MFSD8 Major facilitator superfamily domain-containing protein 8, Homo sapiens

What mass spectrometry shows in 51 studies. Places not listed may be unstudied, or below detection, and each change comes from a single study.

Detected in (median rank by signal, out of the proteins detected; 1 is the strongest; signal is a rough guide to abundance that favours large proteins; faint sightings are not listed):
IMR-90 cells [#3400 of 7500 (1 study)]
HEK293 cells [#3700 of 7600 (4 studies, 3400 to 4900)]
organotypic epidermis [#4000 of 6700 (1 study)]
Huh7 cells [#4800 of 8600 (2 studies, 4100 to 5400)]
Flp-In T-REx 293 cells [#4900 of 8300 (1 study)]
MV4-11 cells [#4700 of 7400 (1 study)]
N/TERT-1 keratinocytes [#4600 of 6900 (1 study)]
CD4+ T cells [#4900 of 7700 (1 study)]
melanoma cells [#4800 of 7400 (1 study)]
MDA-MB-231 cells [#4700 of 7000 (2 studies, 3100 to 6400)]
microglia [#5000 of 7200 (1 study)]
Ewing sarcoma cells [#5000 of 7300 (1 study)]
MIA PaCa-2 cells [#5500 of 8600 (1 study)]
iPSC-derived macrophages [#5800 of 9100 (1 study)]
iPSC-derived retinal pigment epithelium [#5300 of 7600 (1 study)]
PSN1 cells [#5800 of 8900 (1 study)]
HEK293T cells [#5700 of 8100 (1 study)]

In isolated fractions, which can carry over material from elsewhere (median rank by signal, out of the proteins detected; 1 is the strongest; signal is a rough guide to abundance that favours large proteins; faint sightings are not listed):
A549 cells, late endosomes (Homo sapiens with Influenza A virus) [#420 of 7200 (1 study)]
HEK293T cells, lysosomes [#290 of 2700 (1 study)]
A549 cells, early endosomes (Homo sapiens with Influenza A virus) [#1700 of 7400 (1 study)]

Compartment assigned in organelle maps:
Golgi apparatus, including endosome and lysosome [HCC827 cells, MCF7 cells, NCI-H322 cells, U251 cells]

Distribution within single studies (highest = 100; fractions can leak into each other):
HCC1419 cells 100, HCC38 cells 68, CAL-51 cells 64, BT-20 cells 55, down to MDA-MB-157 cells 38
TALL-104 cells 100, COG-LL-355h cells 79, MHH-CALL-4 cells 65, PEER cells 63, down to CCRF-HSB-2 cells 29
fractions of HEK293T cells: REEP5-positive ER membrane vesicles 100, microsomes 27, whole 12
fractions of HEK293T cells: SEC61b-positive ER membrane vesicles 100, microsomes 41, whole 22
fractions of MDA-MB-231 cells: small extracellular vesicles 100, blebbisomes 46, motile vesicles 33, large extracellular vesicles 32

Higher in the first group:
extracellular vesicles isolated from human amniotic fluid | term vs second trimester gestation | 2.8-fold (n=6)
human HMC3 microglial cells | Torin2 (24 h) vs DMSO | 2-fold (n=3)
human HT29 colorectal cancer cells | PHD2 and GSTP1 double knockout vs control | 1.7-fold (n=3)
total lysate of human IMR90 lung fibroblasts | replicative senescent vs proliferative | 1.6-fold (n=4)
human induced pluripotent stem cells differentiated into keratinocytes in culture | day 17 of differentiation vs day 0 | 1.8-fold (n=5)
human Ff-I01 iPSCs differentiated into hepatocyte-like cells in 2D culture | day 4 of differentiation vs day 0 iPSCs | 2.4-fold (n=2)
human Ff-I01 iPSCs differentiated into hepatocyte-like cells in 2D culture | day 7 of differentiation vs day 0 iPSCs | 1.9-fold (n=3)
human Ff-I01 iPSCs differentiated into hepatocyte-like cells in 2D culture | day 9 of differentiation vs day 0 iPSCs | 2.1-fold (n=3)
human Ff-I01 iPSCs differentiated into hepatocyte-like cells in 2D culture | day 11 of differentiation vs day 0 iPSCs | 2.5-fold (n=3); this study has 3 more such comparisons
lysosomes isolated by Lyso-IP from human K562 CRISPRi cells (total lysosomal extract) | MYLIP knockdown vs non-targeting control | 1.5-fold (n=3)
human MDA-MB-231 breast cancer cells | PLXNB2 siRNA knockdown vs control siRNA, both as clusters | 2.2-fold (n=3)
human OMM2.5 uveal melanoma cells expressing Cas9 with a doxycycline-inducible CDS2 sgRNA | doxycycline-induced CDS2 knockout vs DMSO vehicle | 1.4-fold (n=3)
human PANC-1 pancreatic cancer cells | RMC-7977 (168 h) vs DMSO | 1.6-fold (n=3)
in vitro differentiated human SGBS adipocytes | 10 µM TBBPA vs DMSO (8 days) | 1.8-fold (n=4)
human SH-SY5Y neuroblastoma cells | differentiation for 10 days vs undifferentiated, wild type | 2.4-fold (n=3)
PMA-differentiated human THP-1 macrophages vs human THP-1 cells | PMA-differentiated M0 macrophages vs undifferentiated THP-1 monocytes | 1.8-fold (n=3)
human U251 glioblastoma cells under continuous temozolomide treatment | temozolomide for 6 days vs untreated | 1.7-fold (n=5)
human U251 glioblastoma cells under continuous temozolomide treatment | temozolomide for 10 days vs untreated | 1.8-fold (n=5)

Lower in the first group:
lysosomes purified from human HEK293T cells | LYSET knockout vs wild type | 1.7-fold (n=3)
immature hepatocytes (day 16 of differentiation) derived from human embryonic stem cells | HNF4A DNA-binding domain deletion vs wild type, at day 16 | 1.7-fold (n=4)
human induced pluripotent stem cells 201B7 vs human dermal fibroblasts HDF1388 in culture | iPSC 201B7 vs parental dermal fibroblasts | 2.9-fold (n=3)
human KOLF2.1J iPSCs differentiated into neurons in culture | day 7 of neuronal differentiation vs undifferentiated iPSCs | 1.9-fold (n=5)
human KOLF2.1J iPSCs differentiated into neurons in culture | day 10 of neuronal differentiation vs undifferentiated iPSCs | quantified only in day 0 (n=5)
human KOLF2.1J iPSCs differentiated into neurons in culture | day 14 of neuronal differentiation vs undifferentiated iPSCs | quantified only in day 0 (n=5)
lysosomes isolated by Lyso-IP from human K562 CRISPRi cells (total lysosomal extract) | ATP6V1E1 knockdown vs non-targeting control | 1.7-fold (n=3)
membrane proteins from human lung adenocarcinoma cell lines | CL1-5 cell line vs CL1-0 cell line | 1.6-fold (n=3)
early-stage non-small cell lung cancer tumours | large cell neuroendocrine carcinoma vs adenocarcinoma | 1.4-fold (n=10)
human monocyte-derived M1 macrophages (M-CSF differentiated, then LPS and IFN-γ for 2 days) | extracellular ORF8 (48 h) vs mock | 1.6-fold (n=3)
human PSN1 pancreatic cancer cells | JNJ-64619178 plus indisulam (96 h) vs DMSO | 4.1-fold (n=8)
human induced pluripotent stem cell-derived retinal pigment epithelium monolayers | 48 h after enzymatic dissociation vs undissociated monolayer | 1.6-fold (n=3)
human SW1222 colorectal cancer cells | acidic pH 6.4 vs pH 7.4, both in hypoxia | 1.6-fold (n=3)

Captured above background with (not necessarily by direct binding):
neutravidin pull-downs of clicked probe-labeled proteins from human epithelial cancer cells | x-alk-IAA probe with UV vs without UV | quantified only in x-alk-IAA UV (n=4)
lysosome immunoprecipitations from human 293T cells expressing tagged TMEM192 | TMEM192-3xHA vs TMEM192-2xFLAG IP, in parental cells | quantified only in PAR HA LysoIP (n=4)
lysosome immunoprecipitations from human 293T cells expressing tagged TMEM192 | TMEM192-3xHA vs TMEM192-2xFLAG IP, in TECPR2 mutant cells | quantified only in MUT HA LysoIP (n=4)
streptavidin pull-downs of APEX2-biotinylated proteins from human HEK293T cells | lysosomal APEX2 (LAMP1) vs cytosolic APEX2 (NES) | 3.4-fold (n=3)

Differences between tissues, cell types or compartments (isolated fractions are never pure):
Homo sapiens A549 cells | late vs early endosomes, infected without amphotericin B | 6.2-fold higher (n=3)
extracellular vesicles from human MDA-MB-231 breast cancer cells | MoVes vs small EVs | 2.9-fold lower (n=3)